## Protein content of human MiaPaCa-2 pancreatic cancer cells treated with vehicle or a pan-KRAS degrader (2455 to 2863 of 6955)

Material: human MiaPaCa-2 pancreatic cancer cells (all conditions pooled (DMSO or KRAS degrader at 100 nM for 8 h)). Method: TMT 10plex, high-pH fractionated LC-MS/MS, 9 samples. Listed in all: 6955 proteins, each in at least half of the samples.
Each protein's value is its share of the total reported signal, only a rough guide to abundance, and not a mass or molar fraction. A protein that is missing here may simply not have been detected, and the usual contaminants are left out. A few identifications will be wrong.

• GMP reductase 2 (GMPR2)	100 ppm
• Endoplasmic reticulum-Golgi intermediate compartment protein 3 (ERGIC3)	100 ppm
• Uridine-cytidine kinase 2 (UCK2)	100 ppm
• Dihydropteridine reductase (QDPR)	100 ppm
• RUS family member 1 (RUSF1)	100 ppm
• Occludin (OCLN)	100 ppm
• Mortality factor 4-like protein 2 (MORF4L2)	100 ppm
• Transcription factor AP-2-alpha (TFAP2A)	100 ppm
• Utrophin (UTRN)	100 ppm
• CD2 antigen cytoplasmic tail-binding protein 2 (CD2BP2)	100 ppm
• Antiviral innate immune response receptor RIG-I (RIGI)	100 ppm
• DDB1- and CUL4-associated factor 8 (DCAF8)	100 ppm
• Glia maturation factor beta (GMFB)	100 ppm
• Putative ATP-dependent RNA helicase DHX57 (DHX57)	100 ppm
• Peroxisomal membrane protein PEX14 (PEX14)	100 ppm
• Nuclear valosin-containing protein-like (NVL)	100 ppm
• Adenylate kinase 4, mitochondrial (AK4)	100 ppm
• Armadillo repeat-containing protein 8 (ARMC8)	100 ppm
• Peroxisomal membrane protein 11B (PEX11B)	100 ppm
• Zinc finger protein ZPR1 (ZPR1)	100 ppm
• CD9 antigen (CD9)	100 ppm
• Xaa-Arg dipeptidase (PM20D2)	100 ppm
• Tudor and KH domain-containing protein (TDRKH)	100 ppm
• Protein TASOR 2 (TASOR2)	100 ppm
• Probable helicase with zinc finger domain (HELZ)	100 ppm
• Ethanolamine-phosphate cytidylyltransferase (PCYT2)	100 ppm
• N(G),N(G)-dimethylarginine dimethylaminohydrolase 1 (DDAH1)	100 ppm
• Mannose-6-phosphate isomerase (MPI)	100 ppm
• Ribosome biogenesis protein NOP53 (NOP53)	100 ppm
• 3-phosphoinositide-dependent protein kinase 1 (PDPK1/PDPK2P)	100 ppm
• Actin-related protein 2/3 complex subunit 1A (ARPC1A)	100 ppm
• Carboxypeptidase D (CPD)	100 ppm
• C2 domain-containing protein 5 (C2CD5)	100 ppm
• Integrator complex subunit 8 (INTS8)	100 ppm
• Prefoldin subunit 1 (PFDN1)	100 ppm
• Inactive C-alpha-formylglycine-generating enzyme 2 (SUMF2)	100 ppm
• Choline dehydrogenase, mitochondrial (CHDH)	100 ppm
• Eukaryotic translation initiation factor 6 (EIF6)	100 ppm
• Dehydrogenase/reductase SDR family member 7 (DHRS7)	100 ppm
• Kinesin-like protein KIF3B (KIF3B)	100 ppm
• Cathepsin Z (CTSZ)	100 ppm
• Optineurin (OPTN)	100 ppm
• Kinetochore protein Spc25 (SPC25)	100 ppm
• E3 ubiquitin-protein ligase RNF114 (RNF114)	100 ppm
• Trafficking protein particle complex subunit 9 (TRAPPC9)	100 ppm
• Acyl-CoA dehydrogenase family member 11 (ACAD11)	100 ppm
• Trafficking protein particle complex subunit 12 (TRAPPC12)	100 ppm
• UDP-glucose 4-epimerase (GALE)	100 ppm
• Translation machinery-associated protein 16 (TMA16)	100 ppm
• RAB11-binding protein RELCH (RELCH)	100 ppm
• KH domain-containing RNA-binding protein QKI (QKI)	100 ppm
• Sarcolemmal membrane-associated protein (SLMAP)	100 ppm
• ADP-ribosylation factor-binding protein GGA2 (GGA2)	100 ppm
• Thioredoxin domain-containing protein 17 (TXNDC17)	100 ppm
• Dynactin subunit 3 (DCTN3)	100 ppm
• Platelet-activating factor acetylhydrolase IB subunit alpha2 (PAFAH1B2)	100 ppm
• Unconventional prefoldin RPB5 interactor 1 (URI1)	100 ppm
• BAG family molecular chaperone regulator 5 (BAG5)	100 ppm
• Plexin-A1 (PLXNA1)	100 ppm
• E3 ubiquitin-protein transferase MAEA (MAEA)	100 ppm
• Structural maintenance of chromosomes protein 5 (SMC5)	100 ppm
• N-terminal Xaa-Pro-Lys N-methyltransferase 1 (NTMT1)	100 ppm
• Coiled-coil and C2 domain-containing protein 1A (CC2D1A)	100 ppm
• Synaptojanin-1 (SYNJ1)	100 ppm
• NAD kinase 2, mitochondrial (NADK2)	100 ppm
• Long-chain fatty acid transport protein 4 (SLC27A4)	100 ppm
• Charged multivesicular body protein 4b (CHMP4B)	100 ppm
• Zinc finger MYM-type protein 2 (ZMYM2)	100 ppm
• Cytoplasmic 60S subunit biogenesis factor ZNF622 (ZNF622)	100 ppm
• TSC22 domain family protein 1 (TSC22D1)	100 ppm
• HEAT repeat-containing protein 5B (HEATR5B)	100 ppm
• U3 small nucleolar RNA-associated protein 25 homolog (UTP25)	100 ppm
• Pterin-4-alpha-carbinolamine dehydratase (PCBD1)	100 ppm
• Methyl-CpG-binding domain protein 3 (MBD3)	100 ppm
• Nucleus accumbens-associated protein 1 (NACC1)	100 ppm
• E3 ubiquitin-protein ligase UBR3 (UBR3)	100 ppm
• Signal transducer and activator of transcription 5B (STAT5B)	100 ppm
• Ras-related protein Ral-B (RALB)	100 ppm
• Solute carrier family 12 member 2 (SLC12A2)	100 ppm
• Breast cancer anti-estrogen resistance protein 1 (BCAR1)	100 ppm
• RNA-binding protein 3 (RBM3)	100 ppm
• GA-binding protein alpha chain (GABPA)	100 ppm
• Protein FRG1 (FRG1)	100 ppm
• Mitogen-activated protein kinase 9 (MAPK9)	100 ppm
• Small kinetochore-associated protein (KNSTRN)	100 ppm
• Aurora kinase A (AURKA)	100 ppm
• Delta(24)-sterol reductase (DHCR24)	100 ppm
• Golgin subfamily A member 5 (GOLGA5)	100 ppm
• Small nuclear ribonucleoprotein Sm D3 (SNRPD3)	100 ppm
• Carnitine O-palmitoyltransferase 1, liver isoform (CPT1A)	100 ppm
• ATP-dependent RNA helicase DDX55 (DDX55)	100 ppm
• Inner centromere protein (INCENP)	100 ppm
• FH1/FH2 domain-containing protein 1 (FHOD1)	100 ppm
• Unconventional myosin-Ie (MYO1E)	100 ppm
• Lysocardiolipin acyltransferase 1 (LCLAT1)	100 ppm
• Coiled-coil domain-containing protein 25 (CCDC25)	100 ppm
• RNA polymerase-associated protein LEO1 (LEO1)	100 ppm
• ATP-dependent RNA helicase DDX51 (DDX51)	100 ppm
• NADH dehydrogenase [ubiquinone] 1 alpha subcomplex subunit 9, mitochondrial (NDUFA9)	100 ppm
• Target of EGR1 protein 1 (TOE1)	100 ppm
• Carboxymethylenebutenolidase homolog (CMBL)	100 ppm
• Sodium bicarbonate cotransporter 3 (SLC4A7)	100 ppm
• Small nuclear ribonucleoprotein G (SNRPG/SNRPGP15)	100 ppm
• BRISC and BRCA1-A complex member 1 (BABAM1)	100 ppm
• Protein HTATIP2 (HTATIP2)	100 ppm
• FAST kinase domain-containing protein 2, mitochondrial (FASTKD2)	100 ppm
• Glycine cleavage system H protein, mitochondrial (GCSH)	100 ppm
• Cystatin-B (CSTB)	100 ppm
• Egl nine homolog 1 (EGLN1)	99 ppm
• DNA polymerase delta subunit 2 (POLD2)	99 ppm
• Leucine zipper protein 1 (LUZP1)	99 ppm
• Protein BUD31 homolog (BUD31)	99 ppm
• DNA-directed RNA polymerases I, II, and III subunit RPABC1 (POLR2E)	99 ppm
• Cleavage stimulation factor subunit 1 (CSTF1)	99 ppm
• Protein MAK16 homolog (MAK16)	99 ppm
• Synaptobrevin homolog YKT6 (YKT6)	99 ppm
• Actin-binding protein WASF2 (WASF2)	99 ppm
• Small ribosomal subunit protein mS23 (MRPS23)	99 ppm
• Nucleolysin TIAR (TIAL1)	99 ppm
• Trafficking protein particle complex subunit 11 (TRAPPC11)	99 ppm
• Cyclin-dependent kinase 5 (CDK5)	99 ppm
• E3 ubiquitin-protein ligase RBX1 (RBX1)	99 ppm
• Peroxisomal targeting signal 1 receptor (PEX5)	99 ppm
• Thioredoxin-related transmembrane protein 1 (TMX1)	99 ppm
• Protein XRP2 (RP2)	99 ppm
• CDGSH iron-sulfur domain-containing protein 2 (CISD2)	99 ppm
• DNA repair protein XRCC4 (XRCC4)	99 ppm
• Nucleoporin NDC1 (NDC1)	99 ppm
• Replication factor C subunit 3 (RFC3)	99 ppm
• Sodium/myo-inositol cotransporter (SLC5A3)	99 ppm
• MORC family CW-type zinc finger protein 3 (MORC3)	99 ppm
• Signal transducer and activator of transcription 6 (STAT6)	99 ppm
• Ferrochelatase, mitochondrial (FECH)	99 ppm
• Mitochondrial chaperone BCS1 (BCS1L)	98 ppm
• RNA-binding protein 5 (RBM5)	98 ppm
• RNA-binding protein 42 (RBM42)	98 ppm
• Protein ARK2N (ARK2N)	98 ppm
• Fatty acyl-CoA reductase 1 (FAR1)	98 ppm
• Beta-centractin (ACTR1B)	98 ppm
• Ubiquitin-like protein NEDD8 (NEDD8)	98 ppm
• Large ribosomal subunit protein eL38 (RPL38)	97 ppm
• Proteasome inhibitor PI31 subunit (PSMF1)	97 ppm
• F-box/LRR-repeat protein 18 (FBXL18)	97 ppm
• Actin-related protein 2/3 complex subunit 4 (ARPC4)	97 ppm
• Up-regulator of cell proliferation (URGCP)	97 ppm
• Myeloid leukemia factor 2 (MLF2)	97 ppm
• Synergin gamma (SYNRG)	97 ppm
• DNA topoisomerase 3-alpha (TOP3A)	97 ppm
• Zinc finger protein 280C (ZNF280C)	97 ppm
• Adipogenesis regulatory factor (ADIRF)	97 ppm
• Signal transducing adapter molecule 2 (STAM2)	97 ppm
• U6 snRNA-associated Sm-like protein LSm4 (LSM4)	97 ppm
• Guanine nucleotide-binding protein subunit alpha-13 (GNA13)	97 ppm
• E3 ubiquitin-protein ligase ARIH1 (ARIH1)	97 ppm
• Inosine triphosphate pyrophosphatase (ITPA)	97 ppm
• Poly(ADP-ribose) glycohydrolase (PARG)	97 ppm
• Lysosomal protective protein (CTSA)	97 ppm
• Elongin-A (ELOA)	97 ppm
• Autophagy-related protein 16-1 (ATG16L1)	97 ppm
• Sorting nexin-9 (SNX9)	97 ppm
• Ribose-5-phosphate isomerase (RPIA)	97 ppm
• Small ubiquitin-related modifier 3 (SUMO3)	97 ppm
• Mediator of RNA polymerase II transcription subunit 12 (MED12)	97 ppm
• Protein PRRC1 (PRRC1)	97 ppm
• Protein disulfide-isomerase TMX3 (TMX3)	97 ppm
• ATP synthase F(0) complex subunit k, mitochondrial (ATP5MK)	96 ppm
• Lysosomal acid glucosylceramidase (GBA1)	96 ppm
• Ribonuclease H2 subunit A (RNASEH2A)	96 ppm
• Regulator of G-protein signaling 10 (RGS10)	96 ppm
• Protein TASOR (TASOR)	96 ppm
• Small ribosomal subunit protein mS31 (MRPS31)	96 ppm
• Probable ATP-dependent RNA helicase DDX28 (DDX28)	96 ppm
• Nucleotide exchange factor SIL1 (SIL1)	96 ppm
• Transcriptional repressor protein YY1 (YY1)	96 ppm
• Chaperone Ric-8A (RIC8A)	96 ppm
• Serine palmitoyltransferase 1 (SPTLC1)	96 ppm
• Beta-actin-like protein 2 (ACTBL2)	96 ppm
• ER membrane protein complex subunit 8 (EMC8)	96 ppm
• Cytochrome b-c1 complex subunit 8 (UQCRQ)	96 ppm
• Methylglutaconyl-CoA hydratase, mitochondrial (AUH)	96 ppm
• Transcriptional regulator QRICH1 (QRICH1)	96 ppm
• SWI/SNF-related matrix-associated actin-dependent regulator of chromatin subfamily E member 1 (SMARCE1)	96 ppm
• Intersectin-2 (ITSN2)	96 ppm
• NAD(+) hydrolase SARM1 (SARM1)	96 ppm
• Protein transport protein Sec24A (SEC24A)	96 ppm
• Inosine-5'-monophosphate dehydrogenase 1 (IMPDH1)	95 ppm
• Zinc finger Ran-binding domain-containing protein 2 (ZRANB2)	95 ppm
• Lariat debranching enzyme (DBR1)	95 ppm
• Serum response factor-binding protein 1 (SRFBP1)	95 ppm
• Protein mono-ADP-ribosyltransferase PARP9 (PARP9)	95 ppm
• Bromodomain-containing protein 2 (BRD2)	95 ppm
• Copper chaperone for superoxide dismutase (CCS)	95 ppm
• RNA-binding protein 45 (RBM45)	95 ppm
• Glycerol-3-phosphate phosphatase (PGP)	95 ppm
• Fibronectin type III and SPRY domain-containing protein 1 (FSD1)	95 ppm
• Large ribosomal subunit protein uL3m (MRPL3)	95 ppm
• Lysophosphatidylcholine acyltransferase 1 (LPCAT1)	95 ppm
• VIP36-like protein (LMAN2L)	95 ppm
• Neutral cholesterol ester hydrolase 1 (NCEH1)	95 ppm
• Nonsense-mediated mRNA decay factor SMG7 (SMG7)	95 ppm
• Ubiquitin carboxyl-terminal hydrolase 19 (USP19)	94 ppm
• Protein phosphatase 1B (PPM1B)	94 ppm
• Phosphomevalonate kinase (PMVK)	94 ppm
• MAP kinase-activating death domain protein (MADD)	94 ppm
• Paladin (PALD1)	94 ppm
• Bromodomain adjacent to zinc finger domain protein 2A (BAZ2A)	94 ppm
• NADH dehydrogenase [ubiquinone] 1 alpha subcomplex subunit 12 (NDUFA12)	94 ppm
• Synemin (SYNM)	94 ppm
• Transcription initiation factor TFIID subunit 4 (TAF4)	94 ppm
• Steroid receptor RNA activator 1 (SRA1)	94 ppm
• SWI/SNF complex subunit SMARCC1 (SMARCC1)	94 ppm
• Small COPII coat GTPase SAR1B (SAR1B)	94 ppm
• Vacuolar protein sorting-associated protein 53 homolog (VPS53)	94 ppm
• WAS/WASL-interacting protein family member 2 (WIPF2)	94 ppm
• Calpain-7 (CAPN7)	94 ppm
• Coilin (COIL)	94 ppm
• Kinesin-like protein KIF1B (KIF1B)	94 ppm
• Coiled-coil domain-containing protein 12 (CCDC12)	94 ppm
• High mobility group protein HMG-I/HMG-Y (HMGA1)	94 ppm
• Nucleolar complex protein 4 homolog (NOC4L)	94 ppm
• Breakpoint cluster region protein (BCR)	94 ppm
• THO complex subunit 6 (THOC6)	94 ppm
• Glutamyl-tRNA(Gln) amidotransferase subunit B, mitochondrial (GATB)	94 ppm
• E3 ubiquitin-protein ligase ZNF598 (ZNF598)	93 ppm
• Splicing factor ESS-2 homolog (ESS2)	93 ppm
• Centrosomal protein 43 (CEP43)	93 ppm
• Paralemmin-1 (PALM)	93 ppm
• tRNA-dihydrouridine(16/17) synthase [NAD(P)(+)]-like (DUS1L)	93 ppm
• Cytochrome c oxidase subunit NDUFA4 (NDUFA4)	93 ppm
• NADH dehydrogenase [ubiquinone] flavoprotein 3, mitochondrial (NDUFV3)	93 ppm
• Nucleoporin p58/p45 (NUP58)	93 ppm
• Beta-glucuronidase (GUSB)	93 ppm
• Sorting nexin-4 (SNX4)	93 ppm
• Phosphorylated adapter RNA export protein (PHAX)	93 ppm
• Leukocyte receptor cluster member 8 (LENG8)	93 ppm
• Large subunit GTPase 1 homolog (LSG1)	93 ppm
• KN motif and ankyrin repeat domain-containing protein 4 (KANK4)	93 ppm
• Lipid droplet-regulating VLDL assembly factor AUP1 (AUP1)	93 ppm
• Protein KRI1 homolog (KRI1)	93 ppm
• SWI/SNF-related matrix-associated actin-dependent regulator of chromatin subfamily A containing DEAD/H box 1 (SMARCAD1)	93 ppm
• Protein kinase C alpha type (PRKCA)	92 ppm
• Proton-coupled zinc antiporter SLC30A1 (SLC30A1)	92 ppm
• Mitogen-activated protein kinase 14 (MAPK14)	92 ppm
• Electron transfer flavoprotein-ubiquinone oxidoreductase, mitochondrial (ETFDH)	92 ppm
• Proteasome assembly chaperone 1 (PSMG1)	92 ppm
• Protein phosphatase 1 regulatory subunit 21 (PPP1R21)	92 ppm
• Protein NEDD1 (NEDD1)	92 ppm
• Ribosomal oxygenase 2 (RIOX2)	92 ppm
• Translational activator of cytochrome c oxidase 1 (TACO1)	92 ppm
• Histone H1.0 (H1-0)	92 ppm
• Transcription factor 20 (TCF20)	92 ppm
• Dehydrogenase/reductase SDR family member 7B (DHRS7B)	92 ppm
• Pre-B-cell leukemia transcription factor-interacting protein 1 (PBXIP1)	92 ppm
• Fructosamine-3-kinase (FN3K)	92 ppm
• Cell division cycle protein 16 homolog (CDC16)	92 ppm
• Tumor susceptibility gene 101 protein (TSG101)	92 ppm
• Apoptosis-stimulating of p53 protein 2 (TP53BP2)	92 ppm
• Misshapen-like kinase 1 (MINK1)	92 ppm
• Heme-binding protein 2 (HEBP2)	92 ppm
• Kinesin-like protein KIF1C (KIF1C)	92 ppm
• NPC intracellular cholesterol transporter 1 (NPC1)	92 ppm
• Conserved oligomeric Golgi complex subunit 1 (COG1)	92 ppm
• Glycylpeptide N-tetradecanoyltransferase 2 (NMT2)	92 ppm
• Peptidyl-prolyl cis-trans isomerase FKBP2 (FKBP2)	91 ppm
• Glutathione S-transferase LANCL1 (LANCL1)	91 ppm
• Xaa-Pro aminopeptidase 3 (XPNPEP3)	91 ppm
• Signal recognition particle 19 kDa protein (SRP19)	91 ppm
• ADP-ribosylation factor 4 (ARF4)	91 ppm
• RING-type E3 ubiquitin-protein ligase PPIL2 (PPIL2)	91 ppm
• ER membrane protein complex subunit 3 (EMC3)	91 ppm
• Ufm1-specific protease 2 (UFSP2)	91 ppm
• Rhophilin-2 (RHPN2)	91 ppm
• Tripartite motif-containing protein 26 (TRIM26)	91 ppm
• Sodium-coupled neutral amino acid symporter 2 (SLC38A2)	91 ppm
• Serine hydrolase RBBP9 (RBBP9)	91 ppm
• 3-ketoacyl-CoA thiolase, peroxisomal (ACAA1)	91 ppm
• Large ribosomal subunit protein mL41 (MRPL41)	91 ppm
• Arf-GAP with SH3 domain, ANK repeat and PH domain-containing protein 2 (ASAP2)	91 ppm
• Calcium uptake protein 2, mitochondrial (MICU2)	91 ppm
• Beta-galactosidase (GLB1)	91 ppm
• Actin-related protein 2/3 complex subunit 5-like protein (ARPC5L)	91 ppm
• V-type proton ATPase subunit G 1 (ATP6V1G1)	91 ppm
• Angio-associated migratory cell protein (AAMP)	91 ppm
• Small ribosomal subunit protein uS14 (RPS29)	91 ppm
• Arsenite methyltransferase (AS3MT)	90 ppm
• Ankyrin repeat domain-containing protein 17 (ANKRD17)	90 ppm
• Solute carrier family 12 member 7 (SLC12A7)	90 ppm
• FYVE and coiled-coil domain-containing protein 1 (FYCO1)	90 ppm
• Lysosomal Pro-X carboxypeptidase (PRCP)	90 ppm
• Protein transport protein Sec24B (SEC24B)	90 ppm
• Myelin expression factor 2 (MYEF2)	90 ppm
• Caspase-3 (CASP3)	90 ppm
• 28S rRNA (uridine-N(3))-methyltransferase (SPOUT1)	90 ppm
• Glutamate--cysteine ligase regulatory subunit (GCLM)	90 ppm
• G-protein-signaling modulator 1 (GPSM1)	90 ppm
• Neuroguidin (NGDN)	90 ppm
• Kin of IRRE-like protein 1 (KIRREL1)	90 ppm
• E3 ubiquitin-protein ligase HECTD3 (HECTD3)	90 ppm
• Cleavage and polyadenylation specificity factor subunit 7 (CPSF7)	90 ppm
• Serine hydrolase BPHL (BPHL)	90 ppm
• General transcription factor IIE subunit 1 (GTF2E1)	90 ppm
• Propionyl-CoA carboxylase alpha chain, mitochondrial (PCCA)	90 ppm
• Microtubule-associated protein 2 (MAP2)	90 ppm
• Mediator of RNA polymerase II transcription subunit 24 (MED24)	90 ppm
• F-box only protein 7 (FBXO7)	89 ppm
• Ribosome-recycling factor, mitochondrial (MRRF)	89 ppm
• Exocyst complex component 8 (EXOC8)	89 ppm
• Fibronectin type-III domain-containing protein 3A (FNDC3A)	89 ppm
• Protein MMS22-like (MMS22L)	89 ppm
• CDK-activating kinase assembly factor MAT1 (MNAT1)	89 ppm
• DNA-directed RNA polymerase, mitochondrial (POLRMT)	89 ppm
• Serine/threonine-protein phosphatase 4 regulatory subunit 2 (PPP4R2)	89 ppm
• Cytokine-like nuclear factor N-PAC (GLYR1)	89 ppm
• 5'-AMP-activated protein kinase subunit gamma-1 (PRKAG1)	89 ppm
• Protein PALS2 (PALS2)	89 ppm
• Vesicle transport through interaction with t-SNAREs homolog 1B (VTI1B)	89 ppm
• Dolichyl-phosphate beta-glucosyltransferase (ALG5)	89 ppm
• GDP-L-fucose synthase (GFUS)	89 ppm
• Histone-lysine N-methyltransferase EHMT2 (EHMT2)	89 ppm
• Germinal-center associated nuclear protein (MCM3AP)	89 ppm
• Obscurin-like protein 1 (OBSL1)	89 ppm
• Adenosine 5'-monophosphoramidase HINT1 (HINT1)	89 ppm
• BRISC and BRCA1-A complex member 2 (BABAM2)	88 ppm
• Protein CutA (CUTA)	88 ppm
• Guanylate-binding protein 2 (GBP2)	88 ppm
• Active breakpoint cluster region-related protein (ABR)	88 ppm
• Zinc finger protein 346 (ZNF346)	88 ppm
• DNA replication complex GINS protein PSF3 (GINS3)	88 ppm
• SH3 and PX domain-containing protein 2B (SH3PXD2B)	88 ppm
• Ras-related protein Rab-23 (RAB23)	88 ppm
• Cytochrome b-c1 complex subunit Rieske, mitochondrial (UQCRFS1/UQCRFS1P1)	88 ppm
• Alanine aminotransferase 2 (GPT2)	88 ppm
• Dihydroorotate dehydrogenase (quinone), mitochondrial (DHODH)	88 ppm
• Transformer-2 protein homolog alpha (TRA2A)	88 ppm
• RNA-binding protein PNO1 (PNO1)	88 ppm
• Nischarin (NISCH)	88 ppm
• Acyl-coenzyme A thioesterase 1 (ACOT1/ACOT2)	88 ppm
• NudC domain-containing protein 2 (NUDCD2)	88 ppm
• LanC-like protein 2 (LANCL2)	88 ppm
• Immunoglobulin-binding protein 1 (IGBP1)	88 ppm
• Cyclin-H (CCNH)	88 ppm
• Galectin-8 (LGALS8)	88 ppm
• Microtubule-associated protein 1S (MAP1S)	88 ppm
• FAST kinase domain-containing protein 5, mitochondrial (FASTKD5)	88 ppm
• Oxaloacetate tautomerase FAHD2A, mitochondrial (FAHD2A/FAHD2B)	88 ppm
• Mortality factor 4-like protein 1 (MORF4L1)	88 ppm
• YTH domain-containing protein 1 (YTHDC1)	87 ppm
• Small ribosomal subunit protein mS40 (MRPS18B)	87 ppm
• Peroxisomal biogenesis factor 19 (PEX19)	87 ppm
• WD repeat-containing protein 81 (WDR81)	87 ppm
• Mitochondrial carrier homolog 1 (MTCH1)	87 ppm
• Small nuclear ribonucleoprotein E (SNRPE)	87 ppm
• Bifunctional arginine demethylase and lysyl-hydroxylase JMJD6 (JMJD6)	87 ppm
• Nonsense-mediated mRNA decay factor SMG8 (SMG8)	87 ppm
• Peripheral plasma membrane protein CASK (CASK)	87 ppm
• Pre-mRNA-splicing factor CWC22 homolog (CWC22)	87 ppm
• Actin-related protein 10 (ACTR10)	87 ppm
• Telomeric repeat-binding factor 2 (TERF2)	87 ppm
• Bromodomain-containing protein 3 (BRD3)	87 ppm
• Origin recognition complex subunit 5 (ORC5)	87 ppm
• Protein phosphatase 3 catalytic subunit alpha (PPP3CA)	86 ppm
• Dual specificity tyrosine-phosphorylation-regulated kinase 1A (DYRK1A)	86 ppm
• Deoxycytidylate deaminase (DCTD)	86 ppm
• OCIA domain-containing protein 1 (OCIAD1)	86 ppm
• Ubiquitin thioesterase otulin (OTULIN)	86 ppm
• Coiled-coil domain-containing protein 91 (CCDC91)	86 ppm
• AT-rich interactive domain-containing protein 4B (ARID4B)	86 ppm
• Metal transporter CNNM3 (CNNM3)	86 ppm
• SAP30-binding protein (SAP30BP)	86 ppm
• U3 small nucleolar ribonucleoprotein protein IMP3 (IMP3)	86 ppm
• Transducin-like enhancer protein 3 (TLE3)	86 ppm
• Fatty acid-binding protein 5 (FABP5)	86 ppm
• Hydroxymethylglutaryl-CoA lyase, mitochondrial (HMGCL)	86 ppm
• Phosducin-like protein (PDCL)	86 ppm
• Tight junction-associated protein 1 (TJAP1)	86 ppm
• Vesicle-associated membrane protein 3 (VAMP3)	86 ppm
• Dolichyl-diphosphooligosaccharide--protein glycosyltransferase subunit MAGT1 (MAGT1)	86 ppm
• 5-oxoprolinase (OPLAH)	86 ppm
• NADH dehydrogenase [ubiquinone] 1 alpha subcomplex subunit 13 (NDUFA13)	86 ppm
• Denticleless protein homolog (DTL)	86 ppm
• Golgi reassembly-stacking protein 2 (GORASP2)	86 ppm
• Pseudouridylate synthase TRUB1 (TRUB1)	86 ppm
• Prefoldin subunit 4 (PFDN4)	86 ppm
• Glycogenin-1 (GYG1)	86 ppm
• Striatin-3 (STRN3)	86 ppm
• Ubiquitin carboxyl-terminal hydrolase 16 (USP16)	86 ppm
• Kinetochore protein Spc24 (SPC24)	86 ppm
• Histone-lysine N-methyltransferase, H3 lysine-36 specific (NSD1)	86 ppm
• Protein zwilch homolog (ZWILCH)	86 ppm
• Histone acetyltransferase KAT7 (KAT7)	85 ppm
• DNA-directed RNA polymerase III subunit RPC1 (POLR3A)	85 ppm
• Chitobiosyldiphosphodolichol beta-mannosyltransferase (ALG1)	85 ppm
• Gamma-aminobutyric acid receptor-associated protein-like 2 (GABARAPL2)	85 ppm
• Serine/threonine-protein kinase 10 (STK10)	85 ppm
• RCC1-like G exchanging factor-like protein (RCC1L)	85 ppm
• Cation-dependent mannose-6-phosphate receptor (M6PR)	85 ppm
• Glutathione S-transferase 3, mitochondrial (MGST3)	85 ppm
• Double-stranded RNA-binding protein Staufen homolog 2 (STAU2)	85 ppm
• Ribosomal RNA processing protein 36 homolog (RRP36)	85 ppm
• Protein ecdysoneless homolog (ECD)	85 ppm
• Centromere protein I (CENPI)	85 ppm
• SLAIN motif-containing protein 2 (SLAIN2)	85 ppm
• Axin interactor, dorsalization-associated protein (AIDA)	85 ppm
• Scaffold protein ILK (ILK)	85 ppm
• Mitochondrial peptide methionine sulfoxide reductase (MSRA)	85 ppm
• Sequestosome-1 (SQSTM1)	85 ppm
• Ras-related protein Rab-32 (RAB32)	85 ppm
• Syndecan-1 (SDC1)	84 ppm
• Enolase-phosphatase E1 (ENOPH1)	84 ppm